# cyoB (Cytochrome bo(3) ubiquinol oxidase subunit 1), Acinetobacter baumannii

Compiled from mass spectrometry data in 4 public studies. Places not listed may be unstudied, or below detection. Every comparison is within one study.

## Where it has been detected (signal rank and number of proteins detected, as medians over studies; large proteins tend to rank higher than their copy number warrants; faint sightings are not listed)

* cultured cells | rank 480 of 1800 (3 studies, 440 to 940)

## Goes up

* lyophilized vs flash-frozen cell pellets before bead-beating, in cultured Acinetobacter baumannii multi-drug resistant environmental strain AB472 cells grown in LB broth: 5.9x (n=5)

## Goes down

* surA skp degP triple knockout vs wild type, in whole-cell lysates of Acinetobacter baumannii AB5075 grown in LB: 1.8x (n=3)

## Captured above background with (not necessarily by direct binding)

* 1x MIC photoaffinity probe with UV vs DMSO control without probe, in Acinetobacter baumannii ATCC 17978 cultures, streptavidin pull-downs after photoaffinity labelling: quantified only in 1x probe (n=4)
* 1x MIC photoaffinity probe with UV vs the same probe without UV, in Acinetobacter baumannii ATCC 17978 cultures, streptavidin pull-downs after photoaffinity labelling: quantified only in 1x probe (n=4)